**Psma8, Proteasome subunit alpha type-8, Mus musculus**

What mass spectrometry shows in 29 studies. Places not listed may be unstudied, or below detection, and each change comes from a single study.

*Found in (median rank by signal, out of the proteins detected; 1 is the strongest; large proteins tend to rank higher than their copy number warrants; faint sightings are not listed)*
Th17 cells [no. 290 of 3100 (1 study)]
granulosa cells [no. 420 of 3200 (1 study)]
sperm [no. 510 of 4200 (3 studies, 240 to 740)]
round spermatids [no. 720 of 6100 (2 studies, 330 to 1100)]
testis [no. 730 of 5200 (9 studies, middle half 540 to 1100)]
colon (Mus musculus with Citrobacter rodentium) [no. 820 of 4700 (1 study)]
PMJ2-R cells [no. 240 of 370 (1 study)]
kidney cortex [no. 790 of 1700 (1 study)]
feces [no. 660 of 990 (1 study)]
tendon [no. 1200 of 2300 (1 study)]
cortical GFP-negative cells [no. 3100 of 4700 (1 study)]
pluripotent stem cells [no. 4500 of 7000 (1 study)]
spermatogonia [no. 5000 of 7300 (1 study)]

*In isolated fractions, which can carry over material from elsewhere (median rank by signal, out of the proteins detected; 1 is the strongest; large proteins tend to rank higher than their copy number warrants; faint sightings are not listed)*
testis, extracellular vesicles [no. 100 of 500 (1 study)]

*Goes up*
sorted male germ cells from mouse testis | zygotene vs leptotene spermatocytes | 4.5x (n=3)
sorted male germ cells from mouse testis | early pachytene vs zygotene spermatocytes | 4x (n=3)

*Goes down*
brown adipose tissue of mice | 12 weeks high-fat diet vs chow diet, in wild type | 1.8x (n=4)
mouse embryonic stem cells (E14TG2a) differentiated towards epiblast-like cells | 72 h of epiblast-like cell induction vs untreated | quantified only in 0 min (n=4)
epiblast-like cells differentiated for 48 h from mouse J1 embryonic stem cells vs naive mouse J1 embryonic stem cells cultured in 2i/LIF | epiblast-like cells (48 h differentiation) vs naive embryonic stem cells, both wild type | 4.3x (n=3)
mouse EPP2 pancreatic cancer cells with doxycycline-induced Cas9 | Elp3 knockout vs control, both with 50 nM rapamycin | 2.7x (n=5)
mouse EPP2 pancreatic cancer cells with doxycycline-induced Cas9 | 50 nM rapamycin (40 h) vs DMSO in Elp3 knockout cells | 2.3x (n=5)
testis of six-week-old male C57 mice | NHWD870 (4 mg/kg, 3 weeks) vs untreated | 1.3x (n=3)